## Pseudomonas aeruginosa PA3413 YebG family protein [Q9HYJ2]

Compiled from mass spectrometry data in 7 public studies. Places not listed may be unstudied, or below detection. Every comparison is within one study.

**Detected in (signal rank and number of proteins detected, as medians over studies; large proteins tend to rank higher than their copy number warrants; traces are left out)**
• cultured cells (Pseudomonas aeruginosa with Pseudomonas phage phiKZ) — no. 860 of 3300 (1 study)
• cultured cells — no. 1000 of 2800 (5 studies, 810 to 2100)

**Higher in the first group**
• hydrogen peroxide (2 h) vs untreated 2 h control [Pseudomonas aeruginosa clinical isolate LESB58 grown in cation-adjusted Mueller-Hinton broth]: 2.1-fold (n=4)
• oxaborole-resistant mutant 11 vs wild type [Pseudomonas aeruginosa cultured in LB medium to early stationary phase]: 1.6-fold (n=4)
• 10 µM D3 vs DMSO [Pseudomonas aeruginosa PAO1 cells]: 2.3-fold (n=4)

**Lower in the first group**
• aztreonam (4 h) vs untreated 4 h control [Pseudomonas aeruginosa clinical isolate LESB58 grown in cation-adjusted Mueller-Hinton broth]: 2.2-fold (n=4)
• piperacillin (4 h) vs untreated 4 h control [Pseudomonas aeruginosa clinical isolate LESB58 grown in cation-adjusted Mueller-Hinton broth]: 2-fold (n=4)